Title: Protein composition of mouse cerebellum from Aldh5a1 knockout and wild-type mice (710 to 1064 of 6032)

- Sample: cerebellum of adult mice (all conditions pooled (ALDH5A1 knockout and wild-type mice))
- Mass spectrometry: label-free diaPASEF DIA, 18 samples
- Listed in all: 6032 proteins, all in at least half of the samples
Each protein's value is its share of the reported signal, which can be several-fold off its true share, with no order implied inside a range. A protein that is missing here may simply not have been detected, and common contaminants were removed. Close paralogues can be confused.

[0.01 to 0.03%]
- Aak1
- Aars1
- Acaa2
- Acat2
- Acot1
- Actn4
- Actr1b
- Actr2
- Acyp1
- Acyp2
- Add3
- Adk
- Ahcyl1
- Ahsg
- Aifm1
- Aldh1a1
- Aldh5a1
- Aldoart2
- Ap3b2
- Ap3m2
- Apex1
- Apoa2
- Arf5
- Arfgap1
- Arglu1
- Arl3
- Arl6ip5
- Arl8a
- Arpc1a
- Arpc2
- Arpc5
- Arpc5l
- Atad1
- Atic
- Atp5mg
- Atp5pb
- Atp6v1d
- Atp6v1f
- Bin2
- Bles03
- Bpnt1
- Bri3bp
- Bsn
- Btf3l4
- Bub3
- Ca4
- Cadm2
- Calu
- Camk2a
- Camk4
- Cap1
- Cap2
- Capza2
- Carhsp1
- Cat
- Cdh13
- Cdh2
- Cenpv
- Cept1
- Chchd3
- Ckap4
- Ckmt1
- Clasp2
- Cldn11
- Clic4
- Copa
- Cops2
- Coro1b
- Cox6b1
- Cplx1
- Cpsf6
- Crk
- Csde1
- Csrp1
- Ctsd
- Cttn
- Cttnbp2nl
- Cuta
- Cyb5r3
- Cyfip2
- Dchs1
- Dctn1
- Dcx
- Ddx1
- Ddx17
- Ddx3x
- Decr1
- Dhrs1
- Diaph1
- Dnajc5
- Dnm1l
- Dpp10
- Dpp6
- Dpy30
- Dusp3
- Dync1i2
- Dync1li1
- Dynlrb1
- Echs1
- Eci1
- Eef1b
- Ehd1
- Eif2s3x
- Eif3f
- Eif4h
- Elavl1
- Elavl3
- Elavl4
- Endod1
- Enpp6
- Epb41l5
- Eprs1
- Eps8l2
- Erc1
- Erp29
- Esd
- Etfdh
- Ewsr1
- Fat2
- Fh
- Fkbp2
- Fkbp3
- Fkbp4
- Gabra1
- Gak
- Gars1
- Gbp9
- Gdap1l1
- Gdpd1
- Glod4
- Gls
- Glul
- Gm20431
- Gm49601
- Gnaq
- Gnb4
- Gng2
- Gpd1l
- Gphn
- Gpr158
- Grm1
- Gstm1
- Gstp1
- H1f10
- Hadh
- Hagh
- Hdgf
- Hdgfl3
- Hepacam
- Hif1an
- Hint2
- Hm13
- Hnrnph3
- Hprt1
- Hsd17b4
- Hspa12a
- Hspa12b
- Hspa4l
- Idh2
- Itm2b
- Itpa
- Kcnd2
- Kif2a
- Kif5b
- Lap3
- Lmna
- Lmnb2
- Lonp1
- Lrpprc
- Lrrc59
- Lta4h
- Lum
- Mab21l1
- Map1lc3a
- Map2k1
- Mapk3
- Mapre1
- Mapre2
- Mars1
- Mcu
- Mecp2
- Mgst3
- Mpc2
- Mrpl12
- Mtnd1
- Myef2
- Myh9
- Myl12b
- Myo5a
- Naca
- Nap1l4
- Nckap1
- Ncs1
- Ndrg4
- Ndufa12
- Ndufa7
- Ndufab1
- Ndufb10
- Ndufb3
- Ndufb4
- Ndufs6
- Ndufs7
- Ndufs8
- Necap1
- Nfia
- Nfib
- Nherf1
- Nipsnap1
- Nt5dc2
- Oat
- Ola1
- Omg
- Paics
- Paip1
- Pak1
- Pak3
- Palm
- Pals2
- Pcmt1
- Pdia6
- Pgm1
- Pgp
- Pgrmc2
- Pi4ka
- Pin1
- Pitpna
- Pitpnc1
- Plpp3
- Por
- Ppa1
- Ppfia1
- Ppid
- Ppm1h
- Ppp1cc
- Ppp1r2
- Ppp1r7
- Ppp1r9b
- Ppp3cc
- Praf2
- Prkacb
- Prkar1a
- Prkcsh
- Prmt1
- Prpf19
- Psma1
- Psma3
- Psmb1
- Psmb2
- Psmb4
- Psmb5
- Psmc1
- Psmd1
- Psmd11
- Psmd13
- Psmd2
- Psmd3
- Pspc1
- Ptma
- Ptpa
- Ptpn11
- Pura
- Pycr1
- Rab10
- Rab1b
- Rab21
- Rab2b
- Rab4a
- Rab5b
- Ranbp1
- Rap2a
- Rbbp4
- Rbfox2
- Rbm3
- Rnh1
- Rpl13a
- Rpl24
- Rpl28
- Rpl29
- Rpl32
- Rpl34
- Rpl35
- Rpl36a
- Rpl38
- Rpl9
- Rps17
- Rps26
- Rps3a
- Rps5
- Rps6
- Rps6ka1
- Safb
- Scp2
- Sdhc
- Sepsecs
- Septin4
- Serpina1a/Serpina1c
- Serpina1e
- Sf3b1
- Sf3b2
- Sf3b3
- Sfxn1
- Sgip1
- Sh3bgrl
- Sh3bgrl3
- Sh3glb2
- Sirpa
- Skp1
- Slc12a7
- Slc17a6
- Slc17a7
- Slc1a3
- Slc8a1
- Snrpa
- Snrpa1
- Snrpd2
- Snu13
- Snx3
- Spcs2
- Srgap2
- Srsf10
- Ssb
- Ssr1
- Syn3
- Syncrip
- Syt12
- Tceal5
- Tf
- Tfg
- Thrap3
- Timm10
- Timm13
- Tmed10
- Tmx3
- Tmx4
- Tomm70
- Tpr
- Tra2a
- Trim2
- Trim3
- Tspan2
- Tst
- Ttr
- Ttyh1
- Txndc17
- U2surp
- Ubqln1
- Ubxn1
- Ubxn7
- Uchl3
- Vapb
- Vps26b
- Vps29
- Vps4b
- Wdr7
- Ybx1